**Proteome of wild-type rat hippocampus at 1.5 months (1 to 495 of 8919)**

Hippocampi were dissected from young male wild-type rats that served as controls for a rat model of Christianson syndrome. Proteins were labelled with tandem mass tags and quantified by LC-MS/MS. The list ranks proteins by their estimated abundance in this tissue.

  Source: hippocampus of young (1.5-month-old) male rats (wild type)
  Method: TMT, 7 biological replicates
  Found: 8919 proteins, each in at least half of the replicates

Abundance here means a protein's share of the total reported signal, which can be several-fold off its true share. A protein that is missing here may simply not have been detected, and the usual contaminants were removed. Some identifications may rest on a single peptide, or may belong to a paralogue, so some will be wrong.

Sptan1: 7400 ppm; Tuba1c: 7000 ppm; Tubb4b: 5700 ppm; Actb: 5000 ppm; Sptbn1: 4900 ppm; Dync1h1: 4700 ppm; Hspa8: 4600 ppm; Cltc: 4600 ppm; Atp1a2: 4500 ppm; Map1a: 4000 ppm; Gapdh: 3800 ppm; Atp5f1a: 3600 ppm; Map1b: 3600 ppm; Dnm1: 3600 ppm; Nsf: 3400 ppm; Pkm: 3200 ppm; Dpysl2: 3100 ppm; Camk2a: 3000 ppm; Hsp90ab1: 3000 ppm; Sptbn2: 3000 ppm.
Ywhae: 2800 ppm; Atp1a3: 2800 ppm; Cnp: 2800 ppm; Atp5f1b: 2700 ppm; Plp1: 2600 ppm; Hk1: 2500 ppm; Ckb: 2400 ppm; Nefm: 2300 ppm; Mdh2: 2300 ppm; Aco2: 2300 ppm; Syn1: 2300 ppm; Pgk1: 2100 ppm; Nefl: 2100 ppm; Aldoa: 2100 ppm; Slc25a5: 2000 ppm; Stxbp1: 2000 ppm; Ncam1: 2000 ppm; Bsn: 2000 ppm; Macf1: 1900 ppm; Myh10: 1900 ppm.
Hspd1: 1900 ppm; Ppia: 1900 ppm; Got2: 1900 ppm; Calm3: 1900 ppm; Gfap: 1900 ppm; Atp6v1a: 1800 ppm; Cntn1: 1800 ppm; Ap2b1: 1800 ppm; Dmxl2: 1700 ppm; Mdh1: 1700 ppm; Hsp90aa1: 1700 ppm; Gpi: 1700 ppm; Ap2a1: 1700 ppm; Atp2b2: 1700 ppm; Atp1a1: 1700 ppm; Hba1: 1700 ppm; Ldha: 1600 ppm; Hspa4: 1600 ppm; Aldoc: 1600 ppm; Syn2: 1600 ppm.
Myo5a: 1600 ppm; Pygb: 1600 ppm; Ywhaz: 1600 ppm; Uba1: 1500 ppm; Ina: 1500 ppm; Syt1: 1500 ppm; Atp2a2: 1500 ppm; Vcp: 1500 ppm; Glud1: 1500 ppm; Eno2: 1500 ppm; Fasn: 1500 ppm; Eef1a1l1: 1500 ppm; Vdac1: 1500 ppm; Map6: 1500 ppm; Cs: 1500 ppm; Gdi1: 1500 ppm; Hist1h2bo: 1500 ppm; Gap43: 1400 ppm; Atp6v1b2: 1400 ppm; Cfl1: 1400 ppm.
Hspa9: 1400 ppm; Tubb2a: 1400 ppm; Septin7: 1400 ppm; Slc1a2: 1400 ppm; Ppp3ca: 1400 ppm; Got1: 1300 ppm; Pfkp: 1300 ppm; Ndufs1: 1300 ppm; Ldhb: 1300 ppm; Gdi2: 1300 ppm; Slc25a3: 1300 ppm; Pacsin1: 1300 ppm; Srcin1: 1300 ppm; Ywhaq: 1200 ppm; Pfkm: 1200 ppm; Npepps: 1200 ppm; Cand1: 1200 ppm; Gda: 1200 ppm; Gnao1: 1200 ppm; Tpi1: 1200 ppm.
Epb41l1: 1200 ppm; Hspa5: 1200 ppm; Rab3a: 1200 ppm; Sh3gl2: 1200 ppm; Stip1: 1200 ppm; Atp2b1: 1200 ppm; Hspa4l: 1200 ppm; Gria2: 1100 ppm; Actn1: 1100 ppm; Nckap1: 1100 ppm; Sucla2: 1100 ppm; Tuba4a: 1100 ppm; Eef2: 1100 ppm; Ywhah: 1100 ppm; Tln2: 1100 ppm; Atp6v1c1: 1100 ppm; Dnm1l: 1100 ppm; Hsp90b1: 1100 ppm; Glul: 1100 ppm; Hsph1: 1100 ppm.
Atp6v0a1: 1100 ppm; Dpysl3: 1100 ppm; Tnr: 1100 ppm; Syngap1: 1100 ppm; Prkca: 1000 ppm; Pdha1: 1000 ppm; Wdr1: 1000 ppm; Stx1b: 1000 ppm; Immt: 1000 ppm; Plcb1: 1000 ppm; Prkcg: 1000 ppm; Calr: 1000 ppm; Ncdn: 1000 ppm; Dpysl5: 1000 ppm; Snap25: 1000 ppm; Pdhb: 1000 ppm; Hspa12a: 1000 ppm; Hpca: 1000 ppm; Hnrnpu: 1000 ppm; Atp5f1c: 1000 ppm.
Idh3a: 1000 ppm; Tubb5: 990 ppm; Canx: 990 ppm; Uqcrc2: 980 ppm; Crmp1: 980 ppm; Ap2a2: 980 ppm; Nefh: 970 ppm; Nfasc: 970 ppm; Atp6v1e1: 960 ppm; Ap2m1: 960 ppm; Anxa6: 960 ppm; Gls: 960 ppm; Cycs: 950 ppm; Pebp1: 950 ppm; Myh9: 950 ppm; Ogdh: 950 ppm; Tubb3: 950 ppm; Pc: 940 ppm; Dst: 940 ppm; Pdia3: 930 ppm.
Cct5: 930 ppm; Lrp1: 930 ppm; Tuba1a: 920 ppm; Ppp3r1: 920 ppm; Cct8: 910 ppm; Rock2: 900 ppm; Ap3b2: 900 ppm; Ryr2: 890 ppm; Vsnl1: 890 ppm; Tomm70: 890 ppm; Plxna4: 890 ppm; Gnb2: 880 ppm; Dlat: 880 ppm; Dld: 880 ppm; Arf3: 880 ppm; Add2: 880 ppm; Napb: 880 ppm; Tpm1: 870 ppm; Dctn1: 870 ppm; Atp5po: 860 ppm.
Lrpprc: 860 ppm; Acat1: 860 ppm; Ppp2r1a: 850 ppm; Fscn1: 850 ppm; Slc12a5: 850 ppm; Amph: 850 ppm; Snap91: 850 ppm; Hadha: 840 ppm; Nme2: 840 ppm; Cpne6: 840 ppm; Opa1: 840 ppm; Baiap2: 830 ppm; Vcl: 830 ppm; Uchl1: 820 ppm; Pgm1: 820 ppm; Slc25a12: 810 ppm; Arpc2: 810 ppm; Cct3: 810 ppm; Kif5c: 810 ppm; Abat: 810 ppm.
Pgam1: 800 ppm; Phb2: 800 ppm; Slc1a3: 800 ppm; Camkv: 790 ppm; Cct2: 790 ppm; Oxr1: 790 ppm; Capzb: 790 ppm; Slc25a4: 790 ppm; Ncl: 780 ppm; Slc25a11: 780 ppm; Usp9x: 780 ppm; Hnrnpk: 780 ppm; Cyfip1: 780 ppm; Sptb: 770 ppm; Dbn1: 760 ppm; Ckmt1: 760 ppm; Prdx6: 750 ppm; Slc25a22: 750 ppm; Gria1: 750 ppm; Add1: 740 ppm.
Sirt2: 740 ppm; Gstm1: 740 ppm; Usp5: 740 ppm; Erc2: 740 ppm; Pfn1: 740 ppm; Itpr1: 740 ppm; Prkce: 730 ppm; Gpd2: 730 ppm; Vdac3: 730 ppm; Ap3d1: 730 ppm; Septin3: 730 ppm; Actr3: 720 ppm; Dpp6: 720 ppm; Tufm: 720 ppm; Hspe1: 710 ppm; Tppp: 710 ppm; Tpp2: 710 ppm; Cap1: 710 ppm; Ehd3: 710 ppm; Cct4: 700 ppm.
Vdac2: 700 ppm; H4c2: 690 ppm; Rtn3: 690 ppm; Icam5: 690 ppm; Oxct1: 690 ppm; Myo18a: 680 ppm; Aars1: 680 ppm; Cacna2d1: 680 ppm; Tcp1: 680 ppm; Hnrnpm: 680 ppm; Arpc1a: 680 ppm; Napg: 670 ppm; Atp6v0d1: 670 ppm; Wdr7: 670 ppm; Ptprz1: 670 ppm; Map2k1: 670 ppm; Dlg2: 670 ppm; Prdx2: 660 ppm; Dclk1: 660 ppm; Rab1A: 660 ppm.
Ndufa9: 660 ppm; Coro1c: 660 ppm; Park7: 660 ppm; Uqcrc1: 660 ppm; Stmn1: 660 ppm; Wfs1: 660 ppm; Sdha: 660 ppm; Eea1: 660 ppm; Dlg4: 650 ppm; Cntnap1: 650 ppm; Lmna: 650 ppm; Ywhag: 650 ppm; Cct6a: 650 ppm; Ptk2b: 650 ppm; Actn4: 650 ppm; Idh3B: 640 ppm; Cap2: 640 ppm; Pygm: 640 ppm; Letm1: 640 ppm; Atp6v1h: 640 ppm.
Shank1: 630 ppm; Vps35: 630 ppm; Cct7: 630 ppm; Vim: 630 ppm; Bcan: 630 ppm; Ubr4: 630 ppm; Eprs1: 630 ppm; Ctnnb1: 630 ppm; Atp5pd: 630 ppm; P4hb: 620 ppm; Dpysl4: 620 ppm; Aak1: 620 ppm; Phb1: 610 ppm; Slc8a2: 610 ppm; Gpd1: 610 ppm; Ppid: 610 ppm; Rab10: 610 ppm; Rtn4: 610 ppm; Mapk1: 610 ppm; Cox4i1: 610 ppm.
Gnaq: 610 ppm; Aldh1l1: 600 ppm; Slc4a4: 600 ppm; Aldh5a1: 600 ppm; Ddb1: 600 ppm; Sv2a: 600 ppm; Sdhb: 600 ppm; Opcml: 600 ppm; Tln1: 600 ppm; Prdx1: 600 ppm; Matr3: 600 ppm; Ca2: 600 ppm; Ywhab: 590 ppm; Grin1: 590 ppm; Eef1g: 590 ppm; Pafah1b1: 590 ppm; Tpm3: 590 ppm; Acta2: 590 ppm; Septin6: 590 ppm; Coro1a: 580 ppm.
Caskin1: 580 ppm; Ola1: 580 ppm; Prkcb: 570 ppm; Ndufv1: 570 ppm; Pde2a: 570 ppm; Ak1: 570 ppm; Ckap5: 570 ppm; Ndufa4: 570 ppm; Pabpc1: 570 ppm; Nrxn1: 570 ppm; Ahcyl2: 570 ppm; Lgi1: 570 ppm; Rapgef2: 570 ppm; Sbf1: 570 ppm; Mapre3: 560 ppm; Dctn2: 560 ppm; Marcks: 560 ppm; Me3: 560 ppm; Idh1: 560 ppm; Scn2a: 560 ppm.
Pfn2: 560 ppm; Atp2b3: 560 ppm; Itsn1: 560 ppm; Clta: 550 ppm; Maoa: 550 ppm; Pitpna: 550 ppm; Lmnb1: 550 ppm; Fh: 550 ppm; Cend1: 550 ppm; Gnai2: 550 ppm; Nptn: 550 ppm; Tagln3: 550 ppm; Atl1: 540 ppm; Msn: 540 ppm; Psat1: 540 ppm; Ncan: 540 ppm; Septin4: 540 ppm; Cttn: 540 ppm; Anxa5: 540 ppm; Hnrnpl: 540 ppm.
Idh2: 540 ppm; Madd: 530 ppm; Grin2b: 530 ppm; Atp5pb: 530 ppm; Ppfia3: 530 ppm; Thop1: 530 ppm; Slc8a1: 530 ppm; Pi4ka: 530 ppm; Syp: 530 ppm; Aco1: 530 ppm; Kpnb1: 520 ppm; Huwe1: 520 ppm; Rasal1: 520 ppm; Arhgef2: 520 ppm; Snca: 520 ppm; Tmod2: 520 ppm; Cotl1: 520 ppm; Rab2a: 520 ppm; Palm: 520 ppm; Nnt: 510 ppm.
Lsamp: 510 ppm; Iqsec1: 510 ppm; Dnajc6: 510 ppm; Cyfip2: 510 ppm; Rpl3: 510 ppm; Hadhb: 510 ppm; Ndufs2: 510 ppm; H1-4: 510 ppm; Psmd2: 510 ppm; Scg2: 510 ppm; Eif4a2: 500 ppm; Khsrp: 500 ppm; Crym: 500 ppm; Sv2b: 500 ppm; Kalrn: 500 ppm; Tnc: 500 ppm; Sgip1: 500 ppm; Akr1a1: 500 ppm; Eif3a: 500 ppm; Eef1a2: 490 ppm.
Ddx3x: 490 ppm; Shank2: 490 ppm; Dlst: 490 ppm; Apoe: 490 ppm; Hdlbp: 490 ppm; Vapa: 490 ppm; Taldo1: 490 ppm; Uqcrfs1: 490 ppm; Arhgdia: 490 ppm; A1i3: 490 ppm; Actr1a: 490 ppm; Unc13a: 490 ppm; Hnrnpd: 480 ppm; Rtn1: 480 ppm; Myo1d: 480 ppm; Gad2: 480 ppm; Cracdl: 480 ppm; Rrbp1: 480 ppm; Pcdh1: 480 ppm; Gars1: 480 ppm.
Prdx5: 480 ppm; Cep170b: 480 ppm; Afdn: 480 ppm; Dpp3: 480 ppm; Ogt: 480 ppm; Lasp1: 480 ppm; Acot7: 480 ppm; Hapln1: 480 ppm; Abr: 480 ppm; Rps3: 480 ppm; Cox6b1: 480 ppm; Cpe: 480 ppm; Pura: 480 ppm; Tubb4a: 470 ppm; Eif4g3: 470 ppm; Acot9: 470 ppm; Scrn1: 470 ppm; Rbmx: 470 ppm; Gstm7: 470 ppm; Ktn1: 470 ppm.
Ppp2cb: 470 ppm; Actr2: 470 ppm; Rph3a: 470 ppm; Clip2: 470 ppm; Git1: 460 ppm; Ap1b1: 460 ppm; Nt5dc3: 460 ppm; Aldh6a1: 460 ppm; Trim28: 460 ppm; Uqcrb: 460 ppm; Cox5a: 460 ppm; Ube2n: 460 ppm; Ndrg2: 460 ppm; Ahcy: 460 ppm; Rpn1: 460 ppm; Ddx1: 460 ppm; Rack1: 460 ppm; Snd1: 460 ppm; Rab14: 460 ppm; Wasf1: 460 ppm.
Atp1b2: 460 ppm; Mtor: 450 ppm; Ppp1r7: 450 ppm; Agl: 450 ppm; Mink1: 450 ppm; Cdc42bpb: 450 ppm; Rps4x: 450 ppm; Lrrc7: 450 ppm; Slc4a10: 450 ppm; Pdcd6ip: 450 ppm; Agap2: 450 ppm; Rpl6: 450 ppm; Sfpq: 450 ppm; Psmd1: 450 ppm; Gsn: 450 ppm; C3: 450 ppm; Actn2: 450 ppm; Atp8a1: 450 ppm; Rpl4: 450 ppm; Eif4b: 450 ppm.
Camk4: 450 ppm; Myef2: 450 ppm; Klc1: 440 ppm; Kif2a: 440 ppm; Ndufa10: 440 ppm; Gpr158: 440 ppm; Echs1: 440 ppm; Hyou1: 440 ppm; Mthfd1: 440 ppm; Nudc: 440 ppm; Atp6v1d: 440 ppm; Copa: 440 ppm; Pcmt1: 440 ppm; Eif5a: 440 ppm; Uggt1: 440 ppm.

Cytoskeletal and synaptic proteins lead the list: spectrins, tubulins, dynein heavy chain, clathrin, dynamin-1, MAP1A/B and synapsin-1, alongside Na+/K+-ATPase subunits and glycolytic and mitochondrial enzymes. Myelin proteins (CNP, PLP1) and the astrocyte marker GFAP also rank high, reflecting the glial content of the tissue.